# YML119W (Uncharacterized protein YML119W) in Saccharomyces cerevisiae

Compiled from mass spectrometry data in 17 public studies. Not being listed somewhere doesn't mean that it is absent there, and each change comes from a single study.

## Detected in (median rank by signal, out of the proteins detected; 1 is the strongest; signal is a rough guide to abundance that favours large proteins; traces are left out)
* cultured cells; no. 2500 of 4100 (10 studies, middle half 2300 to 2700)

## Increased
* whole cells of Saccharomyces cerevisiae strain BY4741; oleate vs glucose as carbon source: quantified only in oleate (n=4)

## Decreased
* wild-type Saccharomyces cerevisiae cells grown in SCD medium; tunicamycin (4 h) vs untreated: quantified only in WT untreated (n=4)
* wild-type Saccharomyces cerevisiae cells grown in SCD medium; tunicamycin (4 h) vs untreated, in rpn4 deletion cells: 2.5× (n=4)
* Saccharomyces cerevisiae BY4741 cells; 2 h glycerol at 37°C vs glucose, wild type: 1.6× (n=4)
* clarified lysate of Saccharomyces cerevisiae BY4742 cells from log-phase culture; desiccated and rehydrated soluble fraction vs total lysate: 2.5× (n=3)
* whole-cell homogenate of Saccharomyces cerevisiae (strain SSY122) cells grown in SCD medium; 8 mM DTT (2 h) vs untreated: quantified only in untreated (n=3)
* whole-cell homogenate of Saccharomyces cerevisiae (strain SSY122) cells grown in SCD medium; 2 ug/ml tunicamycin (3 h) vs untreated: quantified only in untreated (n=3)
* haploid Saccharomyces cerevisiae cells grown in SCD medium; prior heat shock vs no heat shock, 1 h glucose starvation: 2× (n=4)
* haploid Saccharomyces cerevisiae cells grown in SCD medium; prior heat shock vs no heat shock, 20 h glucose starvation: 2.1× (n=4)
* haploid Saccharomyces cerevisiae cells grown in SCD medium; prior heat shock vs no heat shock, 1 h glucose starvation with antimycin A: 2.1× (n=4)

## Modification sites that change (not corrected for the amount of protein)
* S176 phosphorylation (Q03208): meiotic Saccharomyces cerevisiae SK1 GAL-NDT80 GAL4.ER cells synchronised by prophase I arrest and release; 80 min (anaphase I) vs 50 min (metaphase I) after prophase I release: 2.7× higher (n=2)
* S310 phosphorylation (Q03208): meiotic Saccharomyces cerevisiae SK1 GAL-NDT80 GAL4.ER cells synchronised by prophase I arrest and release; 80 min (anaphase I) vs 50 min (metaphase I) after prophase I release: 2.5× higher (n=2)
* S310 phosphorylation (Q03208): Saccharomyces cerevisiae cells grown in SD medium; heat shock vs exponential growth, both untreated: 3.8× lower (n=3)
* S310 phosphorylation (Q03208): Saccharomyces cerevisiae wild-type cells grown in synthetic dextrose complete medium; nitrogen starvation vs exponential growth, wild type: 1.7× lower (n=6)
* S4 phosphorylation (Q03208): Saccharomyces cerevisiae wild-type cells grown in synthetic dextrose complete medium; nitrogen starvation vs exponential growth, wild type: 1.8× lower (n=6)
* S72 phosphorylation (Q03208): meiotic Saccharomyces cerevisiae SK1 GAL-NDT80 GAL4.ER cells synchronised by prophase I arrest and release; 80 min (anaphase I) vs 50 min (metaphase I) after prophase I release: 2.1× higher (n=2)
* S72 phosphorylation (Q03208): Saccharomyces cerevisiae cells grown in SD medium; heat shock vs exponential growth, both untreated: quantified only in heat shock untreated (n=3)
* S8 phosphorylation (Q03208): Saccharomyces cerevisiae wild-type cells grown in synthetic dextrose complete medium; nitrogen starvation vs exponential growth, wild type: 1.6× lower (n=6)